**Keratin 17 (krt17) in Xenopus tropicalis [F7AZ24]**

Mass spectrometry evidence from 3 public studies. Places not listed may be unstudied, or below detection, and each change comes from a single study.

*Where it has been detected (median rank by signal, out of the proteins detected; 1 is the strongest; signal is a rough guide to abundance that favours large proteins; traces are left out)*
• toe tip with claw  rank 1 of 2100 (1 study)
• back skin  rank 43 of 2100 (1 study)
• toe tip  rank 48 of 2300 (1 study)
• stratum corneum  rank 190 of 290 (1 study)

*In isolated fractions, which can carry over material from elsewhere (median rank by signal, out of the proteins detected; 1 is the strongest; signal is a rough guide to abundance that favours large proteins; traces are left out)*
• skin, stratum corneum  rank 280 of 1200 (1 study)

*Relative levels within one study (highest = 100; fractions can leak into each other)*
• toe tip with claw 100, back skin 2, toe tip 2

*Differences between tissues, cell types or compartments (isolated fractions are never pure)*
• Xenopus tropicalis; clawed inner toe tips vs back skin: 46× higher (n=3)